## Arabidopsis thaliana At5g47190 (Large ribosomal subunit protein bL19cy)

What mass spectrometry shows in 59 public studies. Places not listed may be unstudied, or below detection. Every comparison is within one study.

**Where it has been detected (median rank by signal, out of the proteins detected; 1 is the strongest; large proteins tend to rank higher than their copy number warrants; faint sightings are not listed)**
shoot: no. 550 of 4100 (4 studies, 290 to 2700)
leaf: no. 540 of 2600 (13 studies, middle half 480 to 1000)
rosette: no. 730 of 3800 (3 studies, 660 to 1400)
whole plant: no. 880 of 4600 (5 studies, 290 to 960)
seedling: no. 900 of 3300 (15 studies, middle half 740 to 1100)
seedling (Arabidopsis thaliana with Actinacidiphila bryophytorum): no. 880 of 2400 (1 study)
seed: no. 1700 of 7800 (1 study)
seedling (Arabidopsis thaliana with Actinacidiphila cocklensis): no. 1100 of 2400 (1 study)
leaf epidermis (Arabidopsis thaliana with Fusarium graminearum): no. 1600 of 3600 (1 study)
leaf epidermis: no. 1800 of 3700 (1 study)

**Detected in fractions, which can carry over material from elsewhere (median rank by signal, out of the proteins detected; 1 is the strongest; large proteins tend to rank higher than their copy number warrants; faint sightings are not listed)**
chloroplasts: no. 300 of 3700 (1 study)
leaf, membranes: no. 230 of 2000 (2 studies, 100 to 350)
leaf, thylakoid BN-PAGE band 1: no. 110 of 460 (1 study)
leaf, thylakoid membranes: no. 180 of 1100 (3 studies, 160 to 220)
leaf, chloroplasts: no. 260 of 1400 (1 study)
leaf nuclei, nuclear extract: no. 360 of 1600 (1 study)
leaf, cell wall: no. 580 of 2300 (1 study)
shoot, thylakoids: no. 640 of 2600 (1 study)
inflorescence, nuclei-enriched extract: no. 860 of 3200 (1 study)

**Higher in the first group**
seeds of Arabidopsis thaliana Col-0 | 72 h vs 48 h after imbibition | 4.7-fold (n=3)
whole seedlings of Arabidopsis thaliana Col-0 grown 3 days in the dark | 24 h white light vs 0 h (etiolated) | 6.3-fold (n=3)
whole seedlings of Arabidopsis thaliana Col-0 grown 3 days in the dark | 48 h white light vs 0 h (etiolated) | 12-fold (n=3)
whole seedlings of Arabidopsis thaliana Col-0 grown 3 days in the dark | 72 h white light vs 0 h (etiolated) | 16-fold (n=3)
whole seedlings of Arabidopsis thaliana Col-0 grown 3 days in the dark | 96 h white light vs 0 h (etiolated) | 16-fold (n=3)

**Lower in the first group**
rosette leaves of hydroponically grown Arabidopsis thaliana Col-0 plants | iron deficiency vs control | 1.7-fold (n=4)
rosette leaves of hydroponically grown Arabidopsis thaliana Col-0 plants | simultaneous copper and iron deficiency vs control | 1.8-fold (n=4)
leaves of hydroponically grown Arabidopsis thaliana plants carrying dexamethasone-inducible HvCKX2 (DEX:CKX) | cold (5 °C, 7 days) at low light vs 20 °C at standard light, both with dexamethasone | 2.8-fold
leaves of hydroponically grown Arabidopsis thaliana plants carrying dexamethasone-inducible Agrobacterium ipt (DEX:IPT) | cold (5 °C, 7 days) at low light vs 20 °C at standard light, both with dexamethasone | 2.1-fold
seedlings of Arabidopsis thaliana Col-0 | gun1-101 clpc1 double mutant (20 days) vs wild type (11 days) | 2-fold (n=3)
3-day-old Arabidopsis thaliana seedlings | bpg2-2 mutant vs wild type | 1.7-fold (n=3)
3-day-old Arabidopsis thaliana seedlings | bpg2 mutant with heterozygous uS10c deletion vs wild type | 3.8-fold (n=3)
seedlings of Arabidopsis thaliana Col-0 | 150 mM NaCl for 2 days vs untreated, in Col-0 | 3.9-fold (n=3)
seedlings of Arabidopsis thaliana bes1-D mutant | 150 mM NaCl for 2 days vs untreated, in bes1-D | 4.5-fold (n=3)
6-day-old Arabidopsis thaliana Col-0 seedlings | lincomycin vs untreated, in Col-0 | 20-fold (n=3)
6-day-old Arabidopsis thaliana gun1-102 mutant seedlings | lincomycin vs untreated, in gun1-102 mutant | 24-fold (n=3)
whole Arabidopsis thaliana plants | var1-1 mutant vs wild type, under cold stress at 12 °C | 2.5-fold (n=3)
Arabidopsis thaliana Col-0 plants | nitrogen starvation vs control with nitrogen | 2.6-fold (n=4)
Arabidopsis thaliana plants | nitrogen starvation vs control with nitrogen, in atg5 knockout | 4.9-fold (n=4)
Arabidopsis thaliana plants | nitrogen starvation vs control with nitrogen, in atg7 knockout | 5.4-fold (n=4)
Arabidopsis thaliana plants | nitrogen starvation vs control with nitrogen, in atg8 nine-gene mutant | 4.7-fold (n=4)

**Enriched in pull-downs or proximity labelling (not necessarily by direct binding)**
anti-GFP pull-downs from rosettes of 5-week-old Arabidopsis thaliana Col-0 plants | FER-GFP pull-down vs Lti6b-GFP pull-down, both Silwet mock treated | 2-fold (n=4)
anti-GFP pull-downs from 5-day-old Arabidopsis thaliana seedlings | TML-AP-2μ-linker-GFP pull-down vs Col-0 control pull-down | 2.5-fold (n=3)
streptavidin pull-downs from Arabidopsis thaliana seedlings expressing RGA-TurboID vs streptavidin pull-downs from Arabidopsis thaliana seedlings expressing GFP-TurboID | RGA-TurboID pull-down vs GFP-TurboID control | quantified only in RGA-TurboID (n=3)